## CELE_W09G3.7 (Williams-Beuren syndrome chromosomal region 16 protein), Caenorhabditis elegans [G5EEZ1]

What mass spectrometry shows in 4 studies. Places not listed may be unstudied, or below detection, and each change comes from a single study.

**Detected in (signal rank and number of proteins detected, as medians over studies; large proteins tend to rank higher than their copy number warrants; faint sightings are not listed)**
• whole organism: no. 3100 of 5200 (2 studies, 2700 to 3500)
• whole animal: no. 3400 of 6000 (1 study)

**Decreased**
• day 6 vs day 0, wild type [insoluble protein aggregates from Caenorhabditis elegans]: quantified only in wt D0 (n=3)